Host proteins co-purifying with HA-tagged SARS-CoV-2 nucleocapsid in human A549 lung cells

Human A549 lung adenocarcinoma cells were transduced with a lentivirus expressing the SARS-CoV-2 nucleocapsid (N) protein fused to an HA tag. N was pulled down with anti-HA beads and compared with pull-downs of unrelated HA-tagged control proteins. N is an RNA-binding protein that packages the viral genome and also acts on host RNA metabolism.

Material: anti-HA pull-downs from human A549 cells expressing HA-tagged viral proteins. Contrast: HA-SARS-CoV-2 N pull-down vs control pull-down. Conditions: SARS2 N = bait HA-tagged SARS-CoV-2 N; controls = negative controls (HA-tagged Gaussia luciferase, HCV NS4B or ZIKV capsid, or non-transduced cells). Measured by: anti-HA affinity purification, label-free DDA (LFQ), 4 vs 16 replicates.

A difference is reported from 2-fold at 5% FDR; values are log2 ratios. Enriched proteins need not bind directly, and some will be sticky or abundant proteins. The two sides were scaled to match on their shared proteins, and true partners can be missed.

Of 1998 proteins tested, 30 were enriched.

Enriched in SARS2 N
Symbol	Protein id	Name	Log2 fold change	Same direction in
G3BP2	Q9UN86	Ras GTPase-activating protein-binding protein 2	+6.1	4/4
G3BP1	Q13283	Ras GTPase-activating protein-binding protein 1	+5.1	4/4
CAVIN2	O95810	Caveolae-associated protein 2	+4.8	4/4
CAVIN1	Q6NZI2	Caveolae-associated protein 1	+4.3	4/4
HSPA1A/HSPA1B	P0DMV8	Heat shock 70 kDa protein 1A	+3.2	4/4
C11orf98	E9PRG8	Uncharacterized protein C11orf98	+3.2	4/4
HSPA8	P11142	Heat shock cognate 71 kDa protein	+2.9	4/4
CBX5	P45973	Chromobox protein homolog 5	+2.5	4/4
DDX46	Q7L014	Probable ATP-dependent RNA helicase DDX46	+2.5	4/4
HSPA9	P38646	Stress-70 protein, mitochondrial	+2.5	4/4
HSPA2	P54652	Heat shock-related 70 kDa protein 2	+2.4	4/4
FAM98A	Q8NCA5	Protein FAM98A	+2.3	4/4
NOLC1	Q14978	Nucleolar and coiled-body phosphoprotein 1	+2.3	4/4
RPL37A	P61513	Large ribosomal subunit protein eL43	+2.3	4/4
EXOSC9	Q06265	Exosome complex component RRP45	+2.2	4/4
DDX1	Q92499	ATP-dependent RNA helicase DDX1	+2.1	4/4
H1-0	P07305	Histone H1.0	+2.1	4/4
RTRAF	Q9Y224	RNA transcription, translation and transport factor protein	+2.0	4/4
RTCB	Q9Y3I0	RNA-splicing ligase RtcB homolog	+1.9	4/4
ILF3	Q12906	Interleukin enhancer-binding factor 3	+1.9	4/4
SF3B6	Q9Y3B4	Splicing factor 3B subunit 6	+1.8	4/4
NSA2	O95478	Ribosome biogenesis protein NSA2 homolog	+1.7	4/4
ILF2	Q12905	Interleukin enhancer-binding factor 2	+1.4	4/4
DHX9	Q08211	ATP-dependent RNA helicase A	+1.3	4/4
SF3B2	Q13435	Splicing factor 3B subunit 2	+1.3	4/4
SF3B1	O75533	Splicing factor 3B subunit 1	+1.2	4/4
NOP56	O00567	Nucleolar protein 56	+1.1	4/4

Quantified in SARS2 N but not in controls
Symbol	Accession	Protein name	Replicates detected
PRRC2C	Q9Y520	Protein PRRC2C	4/4
PCNX3	Q9H6A9	Pecanex-like protein 3	4/4
NUP153	P49790	Nuclear pore complex protein Nup153	4/4

The stress-granule proteins G3BP1 and G3BP2 are the most strongly enriched partners, joined by many RNA helicases, splicing factors and nucleolar proteins. Because N binds RNA, part of this RNA-binding set may co-purify through shared RNA rather than direct contact. The HSP70 chaperones often appear in pull-downs of overexpressed proteins.